**RRP4 Exosome complex component RRP4 in Saccharomyces cerevisiae [P38792]**

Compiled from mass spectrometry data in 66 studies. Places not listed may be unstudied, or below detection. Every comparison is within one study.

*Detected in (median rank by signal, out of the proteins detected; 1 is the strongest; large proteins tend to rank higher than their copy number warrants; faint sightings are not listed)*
• cultured cells [rank 1500 of 3400 (63 studies, middle half 1300 to 1800)]
• meiotic cells [rank 1600 of 2600 (1 study)]

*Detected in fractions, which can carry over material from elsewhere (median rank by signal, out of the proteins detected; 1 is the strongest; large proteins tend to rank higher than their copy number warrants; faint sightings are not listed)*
• cultured cells, 78,000 g pellet [rank 670 of 2800 (1 study)]
• cultured cells, chromatin [rank 1200 of 4600 (1 study)]

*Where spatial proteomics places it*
• nucleus [yeast cells]

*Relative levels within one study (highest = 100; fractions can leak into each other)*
• fractions of cultured cells: 100 kDa filter retentate 100
• fractions of cultured cells: 78,000 g pellet 100, 24,000 g pellet 45, cytosol 43, 1,000 g pellet 34, down to 6,000 g pellet 20

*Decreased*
• Zeocin vs untreated, in wild-type cells, in chromatin fraction of alpha-factor G1-arrested Saccharomyces cerevisiae cells: 1.4x (n=3)

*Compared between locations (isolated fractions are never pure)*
• pellet vs supernatant fraction, unstressed, in high-speed sedimentation fractions of cross-linked lysate of Saccharomyces cerevisiae cells expressing Myc-tagged Tpk3: 4.7x higher (n=3)